Title: PP_3621 – Isoquinoline 1-oxidoreductase, alpha subunit, putative in Pseudomonas putida

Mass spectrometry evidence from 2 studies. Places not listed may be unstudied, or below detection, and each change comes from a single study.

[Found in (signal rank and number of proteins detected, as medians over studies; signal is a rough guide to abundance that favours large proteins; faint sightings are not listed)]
cultured cells | no. 1200 of 2000 (2 studies)

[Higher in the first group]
24 h vs 8 h in tubes, in Pseudomonas putida KT2440 engineered strain 2595: 1.9-fold (n=3)

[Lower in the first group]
48 h vs 8 h in deepwell plates, in Pseudomonas putida KT2440 engineered strain 2595: 2.3-fold (n=3)